Escherichia coli hpt, Hypoxanthine phosphoribosyltransferase

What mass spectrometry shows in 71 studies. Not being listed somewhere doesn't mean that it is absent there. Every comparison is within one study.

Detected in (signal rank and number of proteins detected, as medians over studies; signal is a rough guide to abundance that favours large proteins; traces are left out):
cultured cells (Escherichia coli with Escherichia virus T7)  no. 450 of 2700 (1 study)
cultured cells (Escherichia coli with Piromyces finnis)  no. 490 of 1600 (1 study)
cultured cells  no. 520 of 1700 (59 studies, middle half 420 to 670)
adhered cells  no. 470 of 1000 (1 study)
cultured cells (Escherichia coli with Eggerthella lenta)  no. 550 of 1300 (1 study)
cultured cells (Escherichia coli with Escherichia phage hildybeyeler)  no. 760 of 2400 (1 study)
biofilm  no. 1200 of 2100 (2 studies, 910 to 1400)

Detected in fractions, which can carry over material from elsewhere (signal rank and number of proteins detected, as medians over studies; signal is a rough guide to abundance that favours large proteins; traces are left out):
cultured cells, 20S particles  no. 260 of 1100 (1 study)
cultured cells, extracellular vesicles  no. 210 of 750 (1 study)
cultured cells, insoluble fraction  no. 300 of 1100 (1 study)
cultured cells, soluble fraction  no. 580 of 2100 (1 study)

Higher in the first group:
Escherichia coli cells; pta mutant vs wild type: 1.6-fold (n=3)
Escherichia coli W3110 Δrha cells carrying a rhamnose-inducible expression vector, grown in LB; periplasmic hGH production (DsbA signal peptide) vs empty vector: 2.1-fold (n=3)
Escherichia coli W3110 Δrha cells carrying a rhamnose-inducible expression vector, grown in LB; periplasmic hGH production (OmpA signal peptide) vs empty vector: 2.6-fold (n=3)
Escherichia coli K-12 MG1655 cells grown in Gutnick minimal medium and nitrogen-starved for 24 h; hfq deletion vs wild type: 1.4-fold (n=3)
Escherichia coli ATCC 25922 grown to early stationary phase in Mueller-Hinton broth; nitroxoline-resistant mutant M7 vs wild type: 2.2-fold (n=4)
human SNU-C5 colorectal cancer cells; EPEC-0 infection (2 h) vs uninfected: 10-fold (n=2)
human SNU-C5 colorectal cancer cells; EPEC-1 infection (2 h) vs uninfected: 47-fold (n=2)
human SNU-C5 colorectal cancer cells; EPEC-2 infection (2 h) vs uninfected: 41-fold (n=2)
human SNU-C5 colorectal cancer cells; EPEC-1 TirAA infection (2 h) vs uninfected: 60-fold (n=2)

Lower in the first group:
Escherichia coli K-12 cells growing in LB; 90 min outgrowth vs stationary phase (0 min): 6.4-fold (n=2)

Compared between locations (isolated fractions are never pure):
Escherichia coli K-12 MG1655 cells grown in LB to early stationary phase; Tris/Triton X-100-soluble fraction vs Tris-soluble fraction: quantified only in Tris-soluble (n=3)